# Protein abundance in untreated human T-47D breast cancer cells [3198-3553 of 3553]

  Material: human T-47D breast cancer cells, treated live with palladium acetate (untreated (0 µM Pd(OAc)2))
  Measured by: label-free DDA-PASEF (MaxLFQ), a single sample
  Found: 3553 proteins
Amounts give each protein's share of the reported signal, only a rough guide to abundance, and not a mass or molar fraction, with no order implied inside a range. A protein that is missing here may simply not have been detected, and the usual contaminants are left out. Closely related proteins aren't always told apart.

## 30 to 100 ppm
ACSF2; ACSS1; ACYP1; ADAM9; ADPGK; AKAP1; AKT1; AMFR; ANK3; ANKFY1; AP5Z1; ARFGEF3; ARHGEF16; ARL2; ARMH3; ARPIN; BAZ1A; BCAP29; BNIPL; BOLA1.
BRD4; C4A; C5orf22; CALCOCO2; CASP6; CC2D1A; CCDC22; CCDC25; CCDC90B; CD276; CDC123; CDC23; CDKN2AIP; CEP43; CLIP1; CNOT10; CNOT2; CNPY4; COG2; COMMD6.
COMMD7; COPRS; CRYZL1; CUL1; CUSTOS; DAAM1; DCAF6; DCP1A; DDX28; DDX31; DDX52; DDX54; DGKZ; DLG3; EED; EML4; EPB41L2; EPS15; ERBB2; FASTKD5.
FERMT2; FNDC3B; FTO; GABPA; GEMIN6; GGPS1; GIT1; GNL3L; HACD2; HERC4; HINT3; HS2ST1; INTS13; INTS15; INTS4; IRF6; ITGB5; ITPR2; KIF20A; KNOP1.
KNTC1; KRI1; LRRC1; LYRM4; MAP2K2; MAPK3; MAPKAPK2; MBD3; MED4; MED9; MFAP1; MIF4GD; MIPEP; MRPL28; MRPS18C; MSI1; MTMR12; NACC1; NARS2; NBAS.
NBEAL2; NCAPD3; NDUFB7; NECTIN1; NFKB1; NPC1; NPEPL1; NSA2; NSUN5; NUP58; NXT1; OGFOD1; PAPSS2; PARG; PARP9; PARVA; PAXBP1; PBLD; PFKFB3; PHC3.
PITHD1; POLR2D; POLR2L; POLR3C; POLRMT; PPP1R9B; PRIM2; PRKCD; PRLR; PRMT3; PSMG4; QSOX2; QTRT2; RANBP6; RBBP6; RBM12B; RDH14; RETSAT; RIF1; RNF214.
RPAP1; RPL7L1; SERPINB1; SIRT5; SLC25A12; SLC4A1AP; SMG9; SPAG1; SSU72; STAG1; STAMBP; STAP2; STAT6; SUGP2; TBL3; TMEM209; TMEM222; TMEM263; TNFAIP2; TNPO3.
TOX4; TRMT2A; TRMT5; UAP1; UBE2Q1; UBE4B; UBL3; UNC119B; USP24; USP28; VPS36; VPS41; WDFY1; WDR11; WDR18; WDR37; WWC3; YIPF5; YY1; ZNF217.
ZNF385A.

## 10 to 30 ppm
AATF; ABRAXAS2; ACAD10; ACTA1; ADCK1; ADCY6; AGO2; AK6; ALG5; ANKRD17; ANXA1; APAF1; APOBEC3B; ARHGAP27; ARID4B; ARIH1; ASPSCR1; ASRGL1; ATM; AVL9; BAD; BAZ2A; BECN1; BRD8; BUD31; CALD1; CASP7.
CBR4; CBX4; CD44; CDCA5; COG3; COG5; COG7; COQ8B; CSNK1D; CUX1; DCK; DCUN1D5; DHRS1; DHX38; DLG5; DLGAP5; DPH6; DTX3L; DUSP23; ELP2; EML3; EP400; EPHB3; ERBIN; ERC1; FANCI; FBLN1.
FCHO2; FNBP4; FNTB; GALNT3; GCC2; GINS3; GOLIM4; GPATCH4; GTF3C2; GYS1; HMGCS2; HOOK3; HPS6; IAH1; IFI35; IKBKB; INTS11; INTS2; INTS5; INTS8; KDM3B; KIFAP3; KMO; LMF2; MAN2B2; MCU; MEAK7.
MED12; MED8; METTL1; MIDEAS; MRI1; MSRA; MTFR1L; MTMR1; NAXD; NEDD4; NGDN; NGRN; NISCH; NOB1; NOL6; NOP14; NOTCH2; NT5C2; NUMB; NUP188; OPLAH; PACS1; PALS1; PATJ; PCID2; PDE6D; PDPK1.
PELO; PEX6; PGGT1B; PHF3; PHKG2; PI4KA; PIP4K2B; PKP4; POLA2; POLR2A; POLR3A; POLR3D; POU2F1; PPFIBP1; PPP1R21; PPP1R3D; PPP4R1; PSAT1; PTEN; PYCARD; RAB27B; RABGGTA; RANBP10; RASA1; RBM19; RBM26; RDH13.
RIPK1; RMC1; RRAS2; SDC1; SH3BP1; SLC39A14; SLMAP; SNX17; SNX9; SPATS2; SPC25; STAM2; STC2; STRIP1; STX8; SUZ12; SYNRG; TAF7; TELO2; THNSL1; THOC2; TMBIM1; TMEM132A; TMEM68; TRIP10; TRPM4; TRUB1.
TUSC3; USP48; UTP20; VPS26C; VPS50; WARS2; WTAP; XPC; ZFYVE1; ZMYND8; ZNF185; ZNRF2.

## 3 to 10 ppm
APTX.